Ubiquinol-cytochrome c reductase complex III subunit VII (UQCRQ), Canis lupus [E2RTB5]

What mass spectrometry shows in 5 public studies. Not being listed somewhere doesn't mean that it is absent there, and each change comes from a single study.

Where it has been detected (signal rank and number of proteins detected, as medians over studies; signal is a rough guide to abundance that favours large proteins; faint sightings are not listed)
  mammary tumor [#760 of 2000 (1 study)]
  endothelial colony-forming cells [#1500 of 7200 (1 study)]
  MDCK cells (Canis lupus familiaris with Influenza A virus) [#710 of 1300 (1 study)]
  SI-6 cells (Canis lupus familiaris with Influenza A virus) [#790 of 1300 (1 study)]

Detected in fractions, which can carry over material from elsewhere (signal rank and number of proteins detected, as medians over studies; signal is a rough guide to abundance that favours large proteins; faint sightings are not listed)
  jejunum, mucus [#990 of 3500 (1 study)]

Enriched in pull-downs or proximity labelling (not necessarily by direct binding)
  anti-GFP pull-downs from MDCK-C7 cells expressing tagged human claudins or GFP; claudin 10b pull-down vs GFP alone: 3.4-fold (n=4)
  anti-GFP pull-downs from MDCK-C7 cells expressing tagged human claudins or GFP; claudin 18.1 pull-down vs GFP alone: 2.2-fold (n=4)
  anti-GFP pull-downs from MDCK-C7 cells expressing tagged human claudins or GFP; claudin 18.2 pull-down vs GFP alone: 2.1-fold (n=4)